Title: Q8SCX2 – PHIKZ190, Pseudomonas phage phiKZ

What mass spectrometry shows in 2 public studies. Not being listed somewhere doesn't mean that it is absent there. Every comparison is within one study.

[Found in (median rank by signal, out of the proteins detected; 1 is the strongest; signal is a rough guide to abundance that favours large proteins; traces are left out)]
  cultured cells (Pseudomonas aeruginosa with Pseudomonas phage phiKZ) | #1200 of 2700 (1 study)

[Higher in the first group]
  Pseudomonas aeruginosa cells grown in culture | phiKZ infection (5 min) vs uninfected, without Juk | 6.8× (n=3)

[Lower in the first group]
  Pseudomonas aeruginosa cells grown in culture | Juk-expressing vs Juk-lacking cells, both infected with phiKZ for 5 min | 2.8× (n=3)